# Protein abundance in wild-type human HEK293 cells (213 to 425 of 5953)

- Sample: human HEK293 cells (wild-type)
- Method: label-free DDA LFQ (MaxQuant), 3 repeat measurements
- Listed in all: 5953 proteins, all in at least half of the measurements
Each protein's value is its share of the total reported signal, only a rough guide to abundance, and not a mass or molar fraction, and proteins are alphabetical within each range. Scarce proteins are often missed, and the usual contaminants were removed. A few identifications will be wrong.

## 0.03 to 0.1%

| gene | name |
| --- | --- |
| ABRACL | Costars family protein ABRACL |
| ACAT1 | Acetyl-CoA acetyltransferase, mitochondrial |
| ACLY | ATP-citrate synthase |
| AHCY | Adenosylhomocysteinase |
| AK2 | Adenylate kinase 2, mitochondrial |
| ALDH18A1 | Delta-1-pyrroline-5-carboxylate synthase |
| ALDOC | Fructose-bisphosphate aldolase C |
| ANKLE2 | Ankyrin repeat and LEM domain-containing protein 2 |
| ANXA2 | Annexin A2 |
| ATP1A1 | Sodium/potassium-transporting ATPase subunit alpha-1 |
| ATP1B3 | Sodium/potassium-transporting ATPase subunit beta-3 |
| ATP5F1C | ATP synthase F(1) complex subunit gamma, mitochondrial |
| ATP5F1D | ATP synthase F(1) complex subunit delta, mitochondrial |
| ATP5IF1 | ATPase inhibitor, mitochondrial |
| ATP5MK | ATP synthase F(0) complex subunit k, mitochondrial |
| ATP5PB | ATP synthase peripheral stalk subunit b, mitochondrial |
| ATP5PF | ATP synthase peripheral stalk subunit F6, mitochondrial |
| ATP5PO | ATP synthase peripheral stalk subunit OSCP, mitochondrial |
| BASP1 | Brain acid soluble protein 1 |
| BCAP31 | B-cell receptor-associated protein 31 |
| BCLAF1 | Bcl-2-associated transcription factor 1 |
| BSG | Basigin |
| BTF3 | Transcription factor BTF3 |
| C8orf33 | UPF0488 protein C8orf33 |
| CBX1 | Chromobox protein homolog 1 |
| CCT4 | T-complex protein 1 subunit delta |
| CCT5 | T-complex protein 1 subunit epsilon |
| CCT6A | T-complex protein 1 subunit zeta |
| CCT8 | T-complex protein 1 subunit theta |
| CDC37 | Hsp90 co-chaperone Cdc37 |
| CLTC | Clathrin heavy chain 1 |
| COQ6 | Ubiquinone biosynthesis monooxygenase COQ6, mitochondrial |
| COX6A1 | Cytochrome c oxidase subunit 6A1, mitochondrial |
| COX6B1 | Cytochrome c oxidase subunit 6B1 |
| COX6C | Cytochrome c oxidase subunit 6C |
| COX7A2 | Cytochrome c oxidase subunit 7A2, mitochondrial |
| COX7C | Cytochrome c oxidase subunit 7C, mitochondrial |
| CYB5B | Cytochrome b5 type B |
| CYB5R3 | NADH-cytochrome b5 reductase 3 |
| DCUN1D5 | DCN1-like protein 5 |
| DDOST | Dolichyl-diphosphooligosaccharide--protein glycosyltransferase 48 kDa subunit |
| DDT/DDTL | D-dopachrome decarboxylase |
| DDX17 | Probable ATP-dependent RNA helicase DDX17 |
| DEK | Protein DEK |
| DLD | Dihydrolipoyl dehydrogenase, mitochondrial |
| DYNLL1 | Dynein light chain 1, cytoplasmic |
| ECHS1 | Enoyl-CoA hydratase, mitochondrial |
| EEF1D | Elongation factor 1-delta |
| EIF3G | Eukaryotic translation initiation factor 3 subunit G |
| ELAVL1 | ELAV-like protein 1 |
| EPB41 | Protein 4.1 |
| ETFA | Electron transfer flavoprotein subunit alpha, mitochondrial |
| ETFB | Electron transfer flavoprotein subunit beta |
| FAU | Ubiquitin-like FUBI-ribosomal protein eS30 fusion protein |
| FBL | rRNA 2'-O-methyltransferase fibrillarin |
| FKBP1A | Peptidyl-prolyl cis-trans isomerase FKBP1A |
| FKBP3 | Peptidyl-prolyl cis-trans isomerase FKBP3 |
| FKBP4 | Peptidyl-prolyl cis-trans isomerase FKBP4 |
| FLNA | Filamin-A |
| G3BP1 | Ras GTPase-activating protein-binding protein 1 |
| GDI2 | Rab GDP dissociation inhibitor beta |
| GPAM | Glycerol-3-phosphate acyltransferase 1, mitochondrial |
| GSTO1 | Glutathione S-transferase omega-1 |
| GSTP1 | Glutathione S-transferase P |
| HACD3 | Very-long-chain (3R)-3-hydroxyacyl-CoA dehydratase 3 |
| HADHA | Trifunctional enzyme subunit alpha, mitochondrial |
| HINT1 | Adenosine 5'-monophosphoramidase HINT1 |
| HMGA1 | High mobility group protein HMG-I/HMG-Y |
| HMGB2 | High mobility group protein B2 |
| HMGB3 | High mobility group protein B3 |
| HNRNPH3 | Heterogeneous nuclear ribonucleoprotein H3 |
| HPRT1 | Hypoxanthine-guanine phosphoribosyltransferase |
| IDH3A | Isocitrate dehydrogenase [NAD] subunit alpha, mitochondrial |
| IGF2BP1 | Insulin-like growth factor 2 mRNA-binding protein 1 |
| IMMT | MICOS complex subunit MIC60 |
| IPO4 | Importin-4 |
| KHDRBS1 | KH domain-containing, RNA-binding, signal transduction-associated protein 1 |
| KHSRP | Far upstream element-binding protein 2 |
| KLF3 | Krueppel-like factor 3 |
| KLHL42 | Kelch-like protein 42 |
| KPNA2 | Importin subunit alpha-1 |
| KRT19 | Keratin, type I cytoskeletal 19 |
| KRT8 | Keratin, type II cytoskeletal 8 |
| LAMP2 | Lysosome-associated membrane glycoprotein 2 |
| LBR | Delta(14)-sterol reductase LBR |
| LRPPRC | Leucine-rich PPR motif-containing protein, mitochondrial |
| LYPLA2 | Acyl-protein thioesterase 2 |
| MACROH2A2 | Core histone macro-H2A.2 |
| MARCKS | Myristoylated alanine-rich C-kinase substrate |
| MDH1 | Malate dehydrogenase, cytoplasmic |
| MKI67 | Proliferation marker protein Ki-67 |
| MYBBP1A | Myb-binding protein 1A |
| MYH10 | Myosin-10 |
| MYH9 | Myosin-9 |
| MYL6 | Myosin light polypeptide 6 |
| NDUFA4 | Cytochrome c oxidase subunit NDUFA4 |
| NDUFAB1 | Acyl carrier protein, mitochondrial |
| NOLC1 | Nucleolar and coiled-body phosphoprotein 1 |
| NUDC | Nuclear migration protein nudC |
| NYNRIN | Protein NYNRIN |
| OAT | Ornithine aminotransferase, mitochondrial |
| PABPC1 | Polyadenylate-binding protein 1 |
| PALS2 | Protein PALS2 |
| PBK | Lymphokine-activated killer T-cell-originated protein kinase |
| PCNA | Proliferating cell nuclear antigen |
| PDIA4 | Protein disulfide-isomerase A4 |
| PGD | 6-phosphogluconate dehydrogenase, decarboxylating |
| PHB2 | Prohibitin-2 |
| PHGDH | D-3-phosphoglycerate dehydrogenase |
| PPA1 | Inorganic pyrophosphatase |
| PPIB | Peptidyl-prolyl cis-trans isomerase B |
| PPP1CC | Serine/threonine-protein phosphatase PP1-gamma catalytic subunit |
| PRKCSH | Glucosidase 2 subunit beta |
| PRPF19 | Pre-mRNA-processing factor 19 |
| PRPF8 | Pre-mRNA-processing-splicing factor 8 |
| PSAP | Prosaposin |
| PSMA5 | Proteasome subunit alpha type-5 |
| PTMS | Parathymosin |
| RAB11B | Ras-related protein Rab-11B |
| RAB1B | Ras-related protein Rab-1B |
| RAB7A | Ras-related protein Rab-7a |
| RACK1 | Small ribosomal subunit protein RACK1 |
| RBBP4 | Histone-binding protein RBBP4 |
| RBM3 | RNA-binding protein 3 |
| RBM8A | RNA-binding protein 8A |
| RCN2 | Reticulocalbin-2 |
| RHOA | Transforming protein RhoA |
| RPL10 | Large ribosomal subunit protein uL16 |
| RPL14 | Large ribosomal subunit protein eL14 |
| RPL15 | Large ribosomal subunit protein eL15 |
| RPL18 | Large ribosomal subunit protein eL18 |
| RPL18A | Large ribosomal subunit protein eL20 |
| RPL19 | Large ribosomal subunit protein eL19 |
| RPL21 | Large ribosomal subunit protein eL21 |
| RPL22 | Large ribosomal subunit protein eL22 |
| RPL23 | Large ribosomal subunit protein uL14 |
| RPL24 | Large ribosomal subunit protein eL24 |
| RPL28 | Large ribosomal subunit protein eL28 |
| RPL35 | Large ribosomal subunit protein uL29 |
| RPL36 | Large ribosomal subunit protein eL36 |
| RPL39P5/RPL39 | Putative ribosomal protein eL39-like 5 |
| RPL7 | Large ribosomal subunit protein uL30 |
| RPL9 | Large ribosomal subunit protein uL6 |
| RPN1 | Dolichyl-diphosphooligosaccharide--protein glycosyltransferase subunit 1 |
| RPS10/RPS10P5 | Small ribosomal subunit protein eS10 |
| RPS11 | Small ribosomal subunit protein uS17 |
| RPS15A | Small ribosomal subunit protein uS8 |
| RPS16 | Small ribosomal subunit protein uS9 |
| RPS21 | Small ribosomal subunit protein eS21 |
| RPS23 | Small ribosomal subunit protein uS12 |
| RPS27 | Small ribosomal subunit protein eS27 |
| RPS27L | Ribosomal protein eS27-like |
| RPS3 | Small ribosomal subunit protein uS3 |
| RPS5 | Small ribosomal subunit protein uS7 |
| RPS6 | Small ribosomal subunit protein eS6 |
| RPS8 | Small ribosomal subunit protein eS8 |
| RPS9 | Small ribosomal subunit protein uS4 |
| RSL1D1 | Ribosomal L1 domain-containing protein 1 |
| RTN4 | Reticulon-4 |
| RUVBL1 | RuvB-like 1 |
| SAE1 | SUMO-activating enzyme subunit 1 |
| SAFB2 | Scaffold attachment factor B2 |
| SARNP | SAP domain-containing ribonucleoprotein |
| SFN | 14-3-3 protein sigma |
| SLC1A5 | Neutral amino acid transporter B(0) |
| SLC25A11 | Mitochondrial 2-oxoglutarate/malate carrier protein |
| SLIRP | SRA stem-loop-interacting RNA-binding protein, mitochondrial |
| SNRNP70 | U1 small nuclear ribonucleoprotein 70 kDa |
| SNRPA | U1 small nuclear ribonucleoprotein A |
| SNRPD3 | Small nuclear ribonucleoprotein Sm D3 |
| SNRPE | Small nuclear ribonucleoprotein E |
| SNRPG/SNRPGP15 | Small nuclear ribonucleoprotein G |
| SNU13 | NHP2-like protein 1 |
| SOD2 | Superoxide dismutase [Mn], mitochondrial |
| SRP14 | Signal recognition particle 14 kDa protein |
| SRSF9 | Serine/arginine-rich splicing factor 9 |
| SSB | Lupus La protein |
| SSBP1 | Single-stranded DNA-binding protein, mitochondrial |
| ST13/ST13P5/ST13P4 | Hsc70-interacting protein |
| STIP1 | Stress-induced-phosphoprotein 1 |
| STMN1 | Stathmin |
| SUB1 | Activated RNA polymerase II transcriptional coactivator p15 |
| SUMO1 | Small ubiquitin-related modifier 1 |
| SYNCRIP | Heterogeneous nuclear ribonucleoprotein Q |
| TAGLN2 | Transgelin-2 |
| TBCA | Tubulin-specific chaperone A |
| TCP1 | T-complex protein 1 subunit alpha |
| TIMM13 | Mitochondrial import inner membrane translocase subunit Tim13 |
| TIMM50 | Mitochondrial import inner membrane translocase subunit TIM50 |
| TKT | Transketolase |
| TMED10 | Transmembrane emp24 domain-containing protein 10 |
| TMPO | Lamina-associated polypeptide 2, isoform alpha |
| TOMM22 | Mitochondrial import receptor subunit TOM22 homolog |
| TOMM5 | Mitochondrial import receptor subunit TOM5 homolog |
| TOP1 | DNA topoisomerase 1 |
| TPM1 | Tropomyosin alpha-1 chain |
| TRA2B | Transformer-2 protein homolog beta |
| TRAP1 | Heat shock protein 75 kDa, mitochondrial |
| TRIM28 | Transcription intermediary factor 1-beta |
| TUBB8 | Tubulin beta-8 chain |
| U2AF2 | Splicing factor U2AF 65 kDa subunit |
| UBA1 | Ubiquitin-like modifier-activating enzyme 1 |
| UBE2N | Ubiquitin-conjugating enzyme E2 N |
| UQCRC1 | Cytochrome b-c1 complex subunit 1, mitochondrial |
| UQCRC2 | Cytochrome b-c1 complex subunit 2, mitochondrial |
| UQCRFS1/UQCRFS1P1 | Cytochrome b-c1 complex subunit Rieske, mitochondrial |
| USP7 | Ubiquitin carboxyl-terminal hydrolase 7 |
| VCP | Transitional endoplasmic reticulum ATPase |
| XRCC5 | X-ray repair cross-complementing protein 5 |
| YBX1 | Y-box-binding protein 1 |
| YBX3 | Y-box-binding protein 3 |
| YWHAB | 14-3-3 protein beta/alpha |
| ZFR | Zinc finger RNA-binding protein |